**Danio rerio gars1, Glycine--tRNA ligase**

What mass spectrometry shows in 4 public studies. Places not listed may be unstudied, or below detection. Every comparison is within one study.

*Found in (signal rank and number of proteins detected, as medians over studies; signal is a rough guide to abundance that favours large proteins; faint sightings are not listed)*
sperm  rank 470 of 4700 (1 study)
larva  rank 590 of 6000 (1 study)
embryo  rank 450 of 1500 (1 study)
gastrointestinal tract  rank 750 of 1700 (1 study)